# Phospholipids, cholesteryl esters and diacylglycerols in fasted Beagle dog plasma (baseline, prednisolone study)

Heparinised plasma was drawn from the jugular vein of fasted adult Beagle dogs before a short course of the synthetic glucocorticoid prednisolone began. A targeted triple-quadrupole LC-MS/MS panel quantified glycerophospholipids (PC, PE, PI and their lyso and ether forms), cholesteryl esters and diacylglycerols against class-specific internal standards.

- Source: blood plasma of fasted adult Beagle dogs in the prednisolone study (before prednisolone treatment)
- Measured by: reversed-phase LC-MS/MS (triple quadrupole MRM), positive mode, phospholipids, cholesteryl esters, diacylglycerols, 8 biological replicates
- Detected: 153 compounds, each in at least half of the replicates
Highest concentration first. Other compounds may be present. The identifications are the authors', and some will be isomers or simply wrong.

PI 38:4; PC 38:4; PC 36:2; LPC 18:0; PC 36:4; CE 18:2; PC 36:3; LPC 16:0; PC 34:1; CE 20:4; PC 38:5; PC 36:1; LPC 18:2; PI 36:2; LPC 18:1; LPC 20:4.
PC 38:3; PC 34:3; PC O-38:5; PC 38:6; PC O-36:4; CE 18:1; DG 18:1_20:4; PI 36:4; PC 37:4; PC 32:1; PC 40:4; PC 35:2; PC 36:5; PC 40:6; DG 18:2_20:4; PI 38:5.
PC 32:0; PE 38:4; PC O-38:4; PC O-34:1; DG 18:2_18:2; DG 18:0_20:4; PC 34:0; PC P-36:4; DG 16:0_20:4; DG 18:0_18:2; PI 38:3; PC 40:5; PI 34:2; LPE 18:0; PC 35:1; PI 40:5.
PI 36:3; PE P-18:0/20:4; PE 36:2; PI 34:1; PC P-34:2; LPC 16:1; PC O-34:2; LPE 18:2; PC 32:2; PC O-40:5; LPE 18:1; PC 38:2; PI 36:1; PC O-36:2; LPC 20:3; PC P-38:4.
CE 16:0; LPC 17:0; PC O-32:0; PC P-38:5; LPC 22:5; PC P-34:1; PE 38:5; PC 40:7; PC 33:2; LPE 16:0; PC O-36:3; PE 36:4; PC 40:8; PC 35:3; PC 37:5; PI 40:4.
CE 20:3; PE P-18:0/22:5; LPE 20:4; PE 36:3; PC O-32:1; PE 34:2; PC 33:1; PC O-36:5; PC 39:5; PC P-36:2; PC O-38:6; LPC O-18:1; PC 35:4; PE P-16:0/20:4; PE P-18:0/18:2; LPC O-16:0.
PE 40:5; PE P-16:0/22:5; CE 18:3; PC O-40:6; LPC 19:0; LPC 14:0; PC 38:7; PE O-18:1_20:3; PC 34:4; PE 36:1; CE 20:5; CE 22:5; PE P-16:0/22:6; PE 40:4; LPC 20:2; PE P-18:0/22:6.
PI 32:1; PC P-32:0; PE P-18:0/18:1; PE 38:6; LPC 20:1; CE 22:6; LPC 18:3; LPC 15:0; CE 18:0; LPC O-18:0; LPC 22:6; CE 16:1; PS 38:4; PC P-38:6; CE 22:4; PE 34:1.
LPC 17:1; LPC 20:5; PC P-34:3; PC O-34:3; PE P-16:0/18:1; PC P-36:5; PE 40:6; PC 31:0; PC P-32:1; PC O-32:2; PC 39:6; CE 20:2; LPC 22:1; LPC 24:0; LPC 22:0; PC 31:1.
PC 32:3; CE 17:0; CE 17:1; PC 29:0; PC P-30:0; LPC O-20:0; LPC O-20:1; CE 20:1; CE 24:4.

Arachidonate-rich species such as PC 38:4 and PI 38:4 lead the list, followed by PC 36:2, PC 36:4 and LPC 18:0. Cholesteryl linoleate (CE 18:2) is the most abundant cholesteryl ester, with CE 20:4 next. Triacylglycerols and sphingolipids were measured on separate panels and are not covered here.